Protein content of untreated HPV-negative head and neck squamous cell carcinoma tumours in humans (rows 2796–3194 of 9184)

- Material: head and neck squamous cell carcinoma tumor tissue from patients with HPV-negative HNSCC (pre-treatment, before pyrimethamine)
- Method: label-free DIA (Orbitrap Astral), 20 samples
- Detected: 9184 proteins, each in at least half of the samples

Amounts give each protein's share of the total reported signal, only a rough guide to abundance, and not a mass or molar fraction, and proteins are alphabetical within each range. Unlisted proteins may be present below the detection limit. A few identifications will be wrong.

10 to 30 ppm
- ABCD1 [P33897]
- ABCF2 [Q9UG63]
- ACBD3 [Q9H3P7]
- ACSL4 [O60488]
- ADA [P00813]
- AFDN [P55196]
- AGFG1 [P52594]
- AGPS [O00116]
- AIP [O00170]
- AKAP13 [Q12802]
- AKT2 [P31751]
- ALDH3A2 [P51648]
- ALDOC [P09972]
- ALOX5 [P09917]
- AMPD3 [Q01432]
- AP1M2 [Q9Y6Q5]
- AP3M1 [Q9Y2T2]
- APAF1 [O14727]
- APLP2 [Q06481]
- ARHGAP32 [A7KAX9]
- ARHGAP9 [Q9BRR9]
- ARHGEF40 [Q8TER5]
- ARMC10 [Q8N2F6]
- ARPP19 [P56211]
- ASCC3 [Q8N3C0]
- ATG3 [Q9NT62]
- ATP2A3 [Q93084]
- ATP5MJ [P56378]
- ATP6V1G1 [O75348]
- ATXN10 [Q9UBB4]
- BACC1 [Q8IXM2]
- BAG2 [O95816]
- BCL2L13 [Q9BXK5]
- BRCC3 [P46736]
- BUD31 [P41223]
- C8A [P07357]
- C9orf78 [Q9NZ63]
- CAMK1D [Q8IU85]
- CASP7 [P55210]
- CASQ2 [O14958]
- CBX1 [P83916]
- CCDC12 [Q8WUD4]
- CD27 [P26842]
- CD63 [P08962]
- CDYL [Q9Y232]
- CEBPB [P17676]
- CES1 [P23141]
- CHERP [Q8IWX8]
- CHMP1A [Q9HD42]
- CHMP3 [Q9Y3E7]
- CHMP4A [Q9BY43]
- CHP1 [Q99653]
- CHTOP [Q9Y3Y2]
- CIC [Q96RK0]
- CLCA2 [Q9UQC9]
- CLNS1A [P54105]
- CLPTM1 [O96005]
- CLUH [O75153]
- CMBL [Q96DG6]
- CMTR1 [Q8N1G2]
- COG6 [Q9Y2V7]
- COL5A3 [P25940]
- COPS2 [P61201]
- COPS3 [Q9UNS2]
- COPS7B [Q9H9Q2]
- CORO7 [P57737]
- COX6A1 [P12074]
- CPOX [P36551]
- CPVL [Q9H3G5]
- CRABP1 [P29762]
- CRYBG3 [Q68DQ2]
- CSRP3 [P50461]
- CSTF3 [Q12996]
- CTCFL [Q8NI51]
- CUL4B [Q13620]
- CUX1 [P39880]
- CXCL1 [P09341]
- CYFIP2 [Q96F07]
- DDAH2 [O95865]
- DEF6 [Q9H4E7]
- DENND10 [Q8TCE6]
- DGKA [P23743]
- DHX8 [Q14562]
- DIMT1 [Q9UNQ2]
- DIP2B [Q9P265]
- DLGAP4 [Q9Y2H0]
- DNASE2 [O00115]
- DPAGT1 [Q9H3H5]
- DPP7 [Q9UHL4]
- DRG1 [Q9Y295]
- DYNLT3 [P51808]
- EFL1 [Q7Z2Z2]
- EHBP1L1 [Q8N3D4]
- EIF2B1 [Q14232]
- EIF2B4 [Q9UI10]
- ENOPH1 [Q9UHY7]
- EPB42 [P16452]
- EPS15 [P42566]
- ERCC1 [P07992]
- ERLIN1 [O75477]
- ESRP1 [Q6NXG1]
- FAM114A1 [Q8IWE2]
- FAM114A2 [Q9NRY5]
- FAP [Q12884]
- FCAR [P24071]
- FCGR3A [P08637]
- FCHSD2 [O94868]
- FERMT2 [Q96AC1]
- FHL3 [Q13643]
- FKBP11 [Q9NYL4]
- FUNDC1 [Q8IVP5]
- FXR1 [P51114]
- GALK1 [P51570]
- GALT [P07902]
- GAR1 [Q9NY12]
- GDAP2 [Q9NXN4]
- GGPS1 [O95749]
- GLB1 [P16278]
- GNA11 [P29992]
- GNG2 [P59768]
- GOLGA4 [Q13439]
- GRK2 [P25098]
- GSK3B [P49841]
- GYS1 [P13807]
- HAS1 [Q92839]
- HDAC7 [Q8WUI4]
- HDHD3 [Q9BSH5]
- HEXA [P06865]
- HIBCH [Q6NVY1]
- HIP1R [O75146]
- HLA-DQB1 [P01920]
- HMGCL [P35914]
- HPCAL1 [P37235]
- HRNR [Q86YZ3]
- HSPB8 [Q9UJY1]
- HSPBP1 [Q9NZL4]
- IARS2 [Q9NSE4]
- IGFALS [P35858]
- IGHV3-49 [A0A0A0MS15]
- IGHV5-51 [A0A0C4DH38]
- IGKV1-17 [P01599]
- IL36G [Q9NZH8]
- IL36RN [Q9UBH0]
- ILKAP [Q9H0C8]
- IMPA1 [P29218]
- INF2 [Q27J81]
- INPP1 [P49441]
- INTS13 [Q9NVM9]
- IPO11 [Q9UI26]
- IPO9 [Q96P70]
- IRF2BP2 [Q7Z5L9]
- IRF2BPL [Q9H1B7]
- ISOC2 [Q96AB3]
- ITIH5 [Q86UX2]
- ITSN1 [Q15811]
- IVNS1ABP [Q9Y6Y0]
- JAGN1 [Q8N5M9]
- KBTBD4 [Q9NVX7]
- KDSR [Q06136]
- KIAA1191 [Q96A73]
- KIAA1217 [Q5T5P2]
- KIF2A [O00139]
- KLK6 [Q92876]
- KPNA2 [P52292]
- LACTB [P83111]
- LIPA [P38571]
- LRRK1 [Q38SD2]
- LSM14A [Q8ND56]
- MACROD1 [Q9BQ69]
- MAN1A2 [O60476]
- MAN2A1 [Q16706]
- MAOA [P21397]
- MAP2K4 [P45985]
- MAP3K7 [O43318]
- MAP4K4 [O95819]
- MAP7D3 [Q8IWC1]
- MAST4 [O15021]
- MB21D2 [Q8IYB1]
- MCAM [P43121]
- MCM4 [P33991]
- MCM6 [Q14566]
- ME1 [P48163]
- ME2 [P23368]
- MEAK7 [Q6P9B6]
- MECP2 [P51608]
- MED14 [O60244]
- MED15 [Q96RN5]
- MEMO1 [Q9Y316]
- METAP2 [P50579]
- MICALL2 [Q8IY33]
- MICOS13 [Q5XKP0]
- MME [P08473]
- MMP3 [P08254]
- MMP8 [P22894]
- MOB4 [Q9Y3A3]
- MON2 [Q7Z3U7]
- MOXD1 [Q6UVY6]
- MRC2 [Q9UBG0]
- MRPL15 [Q9P015]
- MRPL38 [Q96DV4]
- MRPL4 [Q9BYD3]
- MSH2 [P43246]
- MT1E [P04732]
- MTOR [P42345]
- MTREX [P42285]
- MTX2 [O75431]
- MUC5B [Q9HC84]
- MVD [P53602]
- MYCBP [Q99417]
- MYG1 [Q9HB07]
- MYO5B [Q9ULV0]
- NAGA [P17050]
- NAIP [Q13075]
- NCOA4 [Q13772]
- NDUFB1 [O75438]
- NDUFS8 [O00217]
- NECTIN1 [Q15223]
- NECTIN2 [Q92692]
- NEDD4L [Q96PU5]
- NEK9 [Q8TD19]
- NFKB1 [P19838]
- NGLY1 [Q96IV0]
- NHLRC2 [Q8NBF2]
- NIP7 [Q9Y221]
- NLN [Q9BYT8]
- NMI [Q13287]
- NPC1 [O15118]
- NQO2 [P16083]
- NRDC [O43847]
- NUDCD2 [Q8WVJ2]
- NUP153 [P49790]
- NUP205 [Q92621]
- OPA1 [O60313]
- OPTN [Q96CV9]
- OTUD7B [Q6GQQ9]
- PAM [P19021]
- PAM16 [Q9Y3D7]
- PARN [O95453]
- PARP10 [Q53GL7]
- PARP4 [Q9UKK3]
- PBDC1 [Q9BVG4]
- PC [P11498]
- PDP1 [Q9P0J1]
- PDS5A [Q29RF7]
- PDXDC1 [Q6P996]
- PDXP [Q96GD0]
- PDZK1IP1 [Q13113]
- PEX3 [P56589]
- PFDN4 [Q9NQP4]
- PFKM [P08237]
- PHLDA3 [Q9Y5J5]
- PI4K2A [Q9BTU6]
- PIK3R4 [Q99570]
- PIN1 [Q13526]
- PIP4K2C [Q8TBX8]
- PITRM1 [Q5JRX3]
- PLAA [Q9Y263]
- PLEKHF1 [Q96S99]
- PLEKHF2 [Q9H8W4]
- PLGRKT [Q9HBL7]
- PLOD2 [O00469]
- PLXNB2 [O15031]
- PMP2 [P02689]
- PMPCA [Q10713]
- PMPCB [O75439]
- POF1B [Q8WVV4]
- POFUT1 [Q9H488]
- POM121C [A8CG34]
- PON1 [P27169]
- PPIL4 [Q8WUA2]
- PPM1B [O75688]
- PPM1G [O15355]
- PPP1R2 [P41236]
- PPP2R5C [Q13362]
- PPP2R5E [Q16537]
- PPP6C [O00743]
- PREPL [Q4J6C6]
- PRKAG1 [P54619]
- PRMT3 [O60678]
- PRPF31 [Q8WWY3]
- PRPSAP2 [O60256]
- PTGES [O14684]
- PTRH2 [Q9Y3E5]
- PUM3 [Q15397]
- RAB35 [Q15286]
- RAB8B [Q92930]
- RAD21 [O60216]
- RAP2B [P61225]
- RB1 [P06400]
- RBCK1 [Q9BYM8]
- RBM26 [Q5T8P6]
- RBMS1 [P29558]
- RBMXL1 [Q96E39]
- RCC1 [P18754]
- RFTN1 [Q14699]
- RGS10 [O43665]
- RHOD [O00212]
- RHOT2 [Q8IXI1]
- RILPL2 [Q969X0]
- RPP30 [P78346]
- RRM1 [P23921]
- RTCA [O00442]
- SACM1L [Q9NTJ5]
- SAMD9L [Q8IVG5]
- SARG [Q9BW04]
- SART3 [Q15020]
- SCAMP1 [O15126]
- SCFD2 [Q8WU76]
- SCO1 [O75880]
- SCRIB [Q14160]
- SEC11C [Q9BY50]
- SELENOF [O60613]
- SELENOH [Q8IZQ5]
- SGPP1 [Q9BX95]
- SGTA [O43765]
- SH3GLB2 [Q9NR46]
- SIRPA [P78324]
- SLC25A12 [O75746]
- SLC25A4 [P12235]
- SLC35A4 [L0R6Q1]
- SLC39A11 [Q8N1S5]
- SLC39A7 [Q92504]
- SMAD3 [P84022]
- SMARCC2 [Q8TAQ2]
- SMARCD2 [Q92925]
- SMG9 [Q9H0W8]
- SMS [P52788]
- SMTN [P53814]
- SNTB1 [Q13884]
- SNX9 [Q9Y5X1]
- SOAT1 [P35610]
- SPN [P16150]
- SSU72 [Q9NP77]
- STAB1 [Q9NY15]
- STARD5 [Q9NSY2]
- STAT6 [P42226]
- STK38 [Q15208]
- STK4 [Q13043]
- STRIP1 [Q5VSL9]
- SUPT16H [Q9Y5B9]
- SUPT5H [O00267]
- SYNPO2L [Q9H987]
- SYTL1 [Q8IYJ3]
- TATDN1 [Q6P1N9]
- TBC1D23 [Q9NUY8]
- TBL3 [Q12788]
- TCP11L1 [Q9NUJ3]
- TGFB1I1 [O43294]
- THOC1 [Q96FV9]
- THOC6 [Q86W42]
- TIMM50 [Q3ZCQ8]
- TIMM9 [Q9Y5J7]
- TIMP1 [P01033]
- TMCO1 [Q9UM00]
- TMX3 [Q96JJ7]
- TNFAIP1 [Q13829]
- TNFAIP8 [O95379]
- TOM1L2 [Q6ZVM7]
- TOMM20 [Q15388]
- TOMM34 [Q15785]
- TPD52L1 [Q16890]
- TPMT [P51580]
- TRAM1 [Q15629]
- TRAPPC3 [O43617]
- TRIM21 [P19474]
- TRIP10 [Q15642]
- TRIP13 [Q15645]
- TRMT10C [Q7L0Y3]
- TSR1 [Q2NL82]
- TUT4 [Q5TAX3]
- UBASH3B [Q8TF42]
- UBE2G1 [P62253]
- UBE3C [Q15386]
- UBLCP1 [Q8WVY7]
- UBTF [P17480]
- UBXN1 [Q04323]
- UCHL1 [P09936]
- UROD [P06132]
- USP18 [Q9UMW8]
- USP38 [Q8NB14]
- VAMP4 [O75379]
- VGLL4 [Q14135]
- VPS11 [Q9H270]
- VPS41 [P49754]
- VPS51 [Q9UID3]
- VWA1 [Q6PCB0]
- VWA8 [A3KMH1]
- VWF [P04275]
- WBP11 [Q9Y2W2]
- WDFY1 [Q8IWB7]
- WDR13 [Q9H1Z4]
- WDR3 [Q9UNX4]
- WDR70 [Q9NW82]
- WDR74 [Q6RFH5]
- WDR91 [A4D1P6]
- WNK1 [Q9H4A3]
- XPO7 [Q9UIA9]
- XRN2 [Q9H0D6]
- ZC3H18 [Q86VM9]